**PS 42:1**

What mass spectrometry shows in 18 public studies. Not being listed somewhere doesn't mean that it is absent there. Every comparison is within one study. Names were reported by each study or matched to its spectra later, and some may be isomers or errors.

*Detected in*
sciatic nerve (Mus musculus)	3 studies
cerebral cortex (Mus musculus)	3 studies
skeletal muscle (Mus musculus)	2 studies
blood plasma (Mus musculus)	2 studies
liver (Mus musculus)	2 studies
basal ganglia (Mus musculus)	2 studies
cerebellum (Mus musculus)	2 studies
hippocampus (Mus musculus)	2 studies
hypothalamus (Mus musculus)	2 studies
medulla (Mus musculus)	2 studies
midbrain (Mus musculus)	2 studies
pons (Mus musculus)	2 studies
thalamus (Mus musculus)	2 studies
leaf (Arabidopsis thaliana)	1 study
root (Arabidopsis thaliana)	1 study
GSC 8-11 cells (Homo sapiens)	1 study
BT-549 cells (Homo sapiens)	1 study
HCT116 cells (Homo sapiens)	1 study
HEK293T cells (Homo sapiens)	1 study
ear skin (Mus musculus)	1 study
kidney (Mus musculus)	1 study
retina (Mus musculus)	1 study
dorsal root ganglion (Mus musculus)	1 study
epididymal adipose tissue (Mus musculus)	1 study
RAW264.7 cells (Mus musculus)	1 study
olfactory bulb (Mus musculus)	1 study
lung airways (Mus musculus)	1 study
heart (Mus musculus)	1 study

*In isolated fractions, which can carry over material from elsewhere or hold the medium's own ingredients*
RAW264.7 cells, dense microsomes (Mus musculus)	1 study
RAW264.7 cells, mitochondria (Mus musculus)	1 study
RAW264.7 cells, nucleus (Mus musculus)	1 study
RAW264.7 cells, plasma membrane (Mus musculus)	1 study
skeletal muscle, mitochondria (Mus musculus)	1 study

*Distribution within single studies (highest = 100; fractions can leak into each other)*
Mus musculus: medulla 100, pons 96, thalamus 74, midbrain 69, down to olfactory bulb 20

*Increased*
human HCT 116 colon carcinoma cells | outer layer of 3D spheroid vs 2D monolayer | 2× (n=4)

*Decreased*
human BT-549 breast cancer cells | eleostearic acid (25 µM, 8 h) vs vehicle, both with non-targeting siRNA | 1.6× (n=3)
heart of 75-day-old mice | high fat diet vs control diet, in wild-type mice | 2.2× (n=8)
heart of 75-day-old mice | CHCHD10 S55L mutant vs wild type, both on control diet | 1.7× (n=8)

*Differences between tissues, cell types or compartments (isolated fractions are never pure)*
brain regions of 92-week-old wild-type C57BL/6N mice | cerebellum vs cerebral cortex | 1.8× higher (n=16)